CAR 10:0

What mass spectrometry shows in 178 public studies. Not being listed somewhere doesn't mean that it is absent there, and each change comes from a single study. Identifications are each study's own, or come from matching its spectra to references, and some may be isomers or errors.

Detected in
- blood plasma (Homo sapiens)  42 studies
- blood serum (Homo sapiens)  17 studies
- blood serum (Mus musculus)  13 studies
- liver (Mus musculus)  12 studies
- blood plasma (Mus musculus)  12 studies
- urine (Homo sapiens)  6 studies
- blood serum (Rattus norvegicus)  4 studies
- feces (Homo sapiens)  3 studies
- skeletal muscle (Mus musculus)  3 studies
- cecal contents (Mus musculus)  3 studies
- hypothalamus (Mus musculus)  3 studies
- cerebral cortex (Mus musculus)  3 studies
- feces (Mus musculus)  3 studies
- heart (Mus musculus)  3 studies
- liver (Rattus norvegicus)  3 studies
- blood plasma (Rattus norvegicus)  3 studies
- skeletal muscle (Bos taurus)  2 studies
- liver (Homo sapiens)  2 studies
- blood (Homo sapiens)  2 studies
- MCF7 cells (Homo sapiens)  2 studies
- cerebrospinal fluid (Homo sapiens)  2 studies
- left ventricle (Homo sapiens)  2 studies
- brain (Mus musculus)  2 studies
- bone marrow (Mus musculus)  2 studies
- soleus muscle (Mus musculus)  2 studies
- basal ganglia (Mus musculus)  2 studies
- cerebellum (Mus musculus)  2 studies
- hippocampus (Mus musculus)  2 studies
- medulla (Mus musculus)  2 studies
- midbrain (Mus musculus)  2 studies
- olfactory bulb (Mus musculus)  2 studies
- pons (Mus musculus)  2 studies
- thalamus (Mus musculus)  2 studies
- lung (Mus musculus)  2 studies
- right ventricle (Ovis aries)  2 studies
- right ventricle (Rattus norvegicus)  2 studies
- bulb (Allium sativum)  1 study
- blood serum (Bos taurus)  1 study
- blood serum (Canis lupus familiaris)  1 study
- hemolymph (Cherax tenuimanus)  1 study
- larva (Danio rerio)  1 study
- fruit (Fragaria x ananassa)  1 study
- glioma neurospheres (Homo sapiens)  1 study
- GSC 8-11 cells (Homo sapiens)  1 study
- skeletal muscle (Homo sapiens)  1 study
- muscle (Homo sapiens)  1 study
- K562 cells (Homo sapiens)  1 study
- blood serum (Homo sapiens with Plasmodium falciparum)  1 study
- fibroblasts (Homo sapiens)  1 study
- platelets (Homo sapiens)  1 study
- subcutaneous adipose tissue (Homo sapiens)  1 study
- visceral adipose tissue (Homo sapiens)  1 study
- jejunum lumen (Homo sapiens)  1 study
- melanoma xenograft tumor (Homo sapiens with Mus musculus)  1 study
- induced pluripotent stem cells (Homo sapiens)  1 study
- pluripotent stem cells (Homo sapiens)  1 study
- definitive endoderm (Homo sapiens)  1 study
- anterior foregut endoderm (Homo sapiens)  1 study
- lung progenitor cells (Homo sapiens)  1 study
- neutrophils (Homo sapiens)  1 study
- thyroid (Homo sapiens)  1 study
- CAL-120 cells (Homo sapiens)  1 study
- HCC1806 cells (Homo sapiens)  1 study
- Hs 578T cells (Homo sapiens)  1 study
- MDA-MB-231 cells (Homo sapiens)  1 study
- MDA-MB-468 cells (Homo sapiens)  1 study
- SUM159PT cells (Homo sapiens)  1 study
- BT-474 cells (Homo sapiens)  1 study
- vitreous humor (Homo sapiens)  1 study
- clear cell renal cell carcinoma (Homo sapiens)  1 study
- kidney (Homo sapiens)  1 study
- leaf (Lactuca sativa)  1 study
- liver (Macaca fascicularis)  1 study
- hepatic portal vein serum (Macaca fascicularis)  1 study
- fruit (Malus domestica)  1 study
- brown adipose tissue (Mus musculus)  1 study
- testis (Mus musculus)  1 study
- CD8 T cells (Mus musculus)  1 study
- quadriceps muscle (Mus musculus)  1 study
- nucleus accumbens (Mus musculus)  1 study
- soft tissue sarcoma (Mus musculus)  1 study
- cecal contents (Mus musculus with Bacteroides thetaiotaomicron)  1 study
- cecal contents (Mus musculus with Clostridium sporogenes)  1 study
- cecal contents (Mus musculus with Citrobacter portucalensis)  1 study
- feces (Mus musculus with Bacteroides thetaiotaomicron)  1 study
- feces (Mus musculus with Clostridium sporogenes)  1 study
- feces (Mus musculus with Anaerostipes sp.)  1 study
- feces (Mus musculus with Citrobacter portucalensis)  1 study
- blood serum (Mus musculus with Anaerostipes sp.)  1 study
- blood serum (Mus musculus with Citrobacter portucalensis)  1 study
- blood plasma (Mus musculus with Plasmodium chabaudi)  1 study
- lung airways (Mus musculus)  1 study
- urine (Mus musculus)  1 study
- colon (Mus musculus)  1 study
- spleen (Mus musculus)  1 study
- skeletal muscle (tibialis anterior) (Mus musculus)  1 study
- skeletal muscle (upper arm) (Mus musculus)  1 study
- intestinal epithelial cells (Mus musculus)  1 study
- large intestine contents (Mus musculus)  1 study
- small intestine contents (Mus musculus)  1 study
- small intestine contents (Mus musculus with Eggerthella lenta)  1 study
- peripheral blood mononuclear cells (Mus musculus)  1 study
- spleen macrophages (Mus musculus)  1 study
- liver macrophages (Mus musculus)  1 study
- kidney (Mus musculus)  1 study
- proximal small intestine contents (Mus musculus)  1 study
- feces (Mus musculus with Limosilactobacillus reuteri)  1 study
- liver tumor (Mus musculus)  1 study
- bronchoalveolar lavage fluid (Mus musculus)  1 study
- extensor digitorum longus muscle (Mus musculus)  1 study
- MPNST cell lines (Mus musculus)  1 study
- gastrocnemius muscle (Mus musculus)  1 study
- leaf (Ocimum basilicum)  1 study
- blood serum (Oncorhynchus mykiss)  1 study
- gonad (Palaemon serratus)  1 study
- hepatopancreas (Palaemon serratus)  1 study
- nervous gland (Palaemon serratus)  1 study
- intestine (Rattus norvegicus)  1 study
- hippocampus (Rattus norvegicus)  1 study
- cortex (Rattus norvegicus)  1 study
- hypothalamus (Rattus norvegicus)  1 study
- gastrocnemius muscle (Rattus norvegicus)  1 study
- skeletal muscle (vastus lateralis) (Rattus norvegicus)  1 study
- heart (Rattus norvegicus)  1 study
- kidney (Rattus norvegicus)  1 study
- adrenal gland (Rattus norvegicus)  1 study
- colon (Rattus norvegicus)  1 study
- spleen (Rattus norvegicus)  1 study
- ovary (Rattus norvegicus)  1 study
- lung (Rattus norvegicus)  1 study
- small intestine (Rattus norvegicus)  1 study
- brown adipose tissue (Rattus norvegicus)  1 study
- white adipose tissue (Rattus norvegicus)  1 study
- vena cava (Rattus norvegicus)  1 study
- fruit (Solanum lycopersicum)  1 study
- small intestine lumen (microbial community with Homo sapiens)  1 study
- stool (microbial community with Homo sapiens)  1 study
- feces (microbial community with Homo sapiens)  1 study

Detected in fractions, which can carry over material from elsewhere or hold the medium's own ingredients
- endometrial mesenchymal stem cells, culture medium (Homo sapiens)  1 study
- HT-29 cells, culture medium (Homo sapiens)  1 study
- Caco-2 cells, culture medium (Homo sapiens)  1 study
- skeletal muscle, mitochondria (Homo sapiens)  1 study
- BT-474 cells, culture medium (Homo sapiens)  1 study
- reactor water, culture medium (microbial community)  1 study

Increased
- stage 1 breast cancer vs healthy controls [blood plasma of women with breast cancer vs blood plasma of women]: 2.3× (n=19)
- stage 2 breast cancer vs healthy controls [blood plasma of women with breast cancer vs blood plasma of women]: 1.6× (n=49)
- immediately after 90-minute run vs before run [plasma of young adult volunteers]: 2.3× (n=19)
- LCT-MCT ketogenic diet vs control diet [plasma of mice bearing A375 human melanoma xenografts]: 2.9× (n=10)
- LCT-MCT ketogenic diet vs control diet [plasma of mice bearing WM3000 human melanoma xenografts]: 2.6× (n=12)
- LCT-MCT ketogenic diet vs control diet [plasma of mice bearing WM3311 human melanoma xenografts]: 3.6× (n=10)
- LCT-MCT ketogenic diet vs control diet [plasma of mice bearing WM47 human melanoma xenografts]: 3.1× (n=7)
- immediately after moderate-intensity exercise vs before exercise [blood plasma of untrained adult men in the moderate-intensity exercise arm]: 2.1× (n=9)
- 3 h after moderate-intensity exercise vs before exercise [blood plasma of untrained adult men in the moderate-intensity exercise arm]: 2.9× (n=9)
- fasted vs fed in TgL mice after tamoxifen [serum of adult mice]: 5.1× (n=4)
- low-fiber purified diet vs chow, both with anti-PD-1 [serum of female C57BL/6J mice bearing subcutaneous tumors]: 1.5× (n=8)
- high-fat diet vs normal diet [bone marrow of adult male C57BL/6J mice]: 2.1× (n=3)
- Fads2 knockout vs wild type [brown adipose tissue of 8-10 week old male C57BL/6J mice]: 3.9× (n=3)
- metronidazole vs placebo, both on high-fat diet [cecal contents of 129S1/SvImJ mice]: 1400× (n=4)
- vancomycin vs placebo, both on high-fat diet [cecal contents of 129S1/SvImJ mice]: 1000× (n=4)
- metronidazole vs placebo, both on high-fat diet [cecal contents of C57BL/6J mice]: 280× (n=4)
- vancomycin vs placebo, both on high-fat diet [cecal contents of C57BL/6J mice]: 130× (n=4)
- amoxicillin vs vehicle [luminal contents of the cecum of C57BL/6 mice]: 5.2× (n=6)
- amoxicillin vs vehicle [luminal contents of the colon of C57BL/6 mice]: 6.3× (n=5)
- exclusive enteral nutrition diet vs omnivore diet [stool of healthy adult volunteers]: 7.9× (n=10)
- grain-based chow vs low-fiber purified diet, both with anti-PD-1 [feces of female C57BL/6J mice bearing subcutaneous tumors]: 2× (n=6)
- male vs female gonads [gonads of adult male Palaemon serratus prawns vs gonads of adult female Palaemon serratus prawns]: 14× (n=10)
- Fads2 knockout vs wild type [liver of 8-10 week old male C57BL/6J mice]: 4.3× (n=3)
- 3% D-allulose diet vs control diet [liver of male Wistar rats]: 1.7× (n=6)
- Sirt5 knockout vs wild type [liver of adult 129 background mice on standard chow]: 1.9× (n=8)
- Cox10 knockout vs Cox10 floxed control [liver of adult mice with AAV-mediated hepatocyte Cox10 deletion or floxed controls]: 2.3× (n=5)
- GalNAc-siChREBP vs GalNAc-siCtrl [liver of male obese-prone CD Sprague Dawley rats fed a high-fat/high-sucrose diet]: 1.5× (n=4)
- LCT-MCT ketogenic diet vs control diet [WM3000 human melanoma xenograft tumors in mice]: 2× (n=12)
- 4 °C with agitation vs 22 °C with agitation, day 14 of storage [donated human platelet concentrates in plasma]: 1.5× (n=8)
- 4 °C without agitation vs 22 °C with agitation, day 14 of storage [donated human platelet concentrates in plasma]: 1.6× (n=8)
- newborn (day of birth) vs near-term fetus (gestational day 142) [right ventricle heart tissue of near-term fetal and newborn sheep]: 8.4× (n=7)
- Fads2 knockout vs wild type [skeletal muscle of 8-10 week old male C57BL/6J mice]: 2.8× (n=3)
- Alport syndrome vs diabetic kidney disease [urine of adult human donors]: 1.5× (n=15)

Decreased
- Wilson disease vs healthy [blood plasma from people]: 1.9× (n=15)
- low-dose glucagon infusion 4 h vs before infusion [blood plasma of healthy adults with overweight or obesity]: 1.6× (n=11)
- pancreatic cancer vs healthy [human blood plasma]: 2.5× (n=104)
- immediately after sprint-interval exercise vs before exercise [blood plasma of untrained adult men in the sprint-interval exercise arm]: 2.1× (n=10)
- Crohn disease vs non-IBD controls [serum of adult people]: 2.2× (n=20)
- 40 uM Fasnall vs untreated [human BT-474 breast cancer cells (intracellular metabolites)]: 2.1× (n=3)
- 11 Gy irradiation vs not irradiated, both after saline infusion [colon of mice]: 8.8× (n=4)
- age 24 months vs birth [feces of infants and young children]: 68× (n=40)
- 5 days low serum vs standard culture, patient fibroblasts [cultured human fibroblasts from patients]: 4.8× (n=7)
- 5 days low serum vs standard culture, control fibroblasts [cultured human fibroblasts from patients]: 1.7× (n=7)
- 8 weeks of endurance training vs sedentary control [heart of adult male F344 rats]: 1.8× (n=5)
- CID661578 (10 µM, 24 h) vs DMSO [whole 5 dpf zebrafish larvae (pools of 10)]: 1.6× (n=6)
- high vs low adipose fatty acid release rate [skeletal muscle biopsies from obese adults]: 3.6× (n=8)
- 11 Gy irradiation vs not irradiated, both saline-infused [spleen of mice]: 2.7× (n=4)
- minimal change disease vs healthy [human urine]: 5.2× (n=10)
- Ndufs4 knockout vs wild type [urine of fasted male mice]: 2.1× (n=25)
- diabetic kidney disease vs healthy control [urine of adult human donors]: 2.5× (n=15)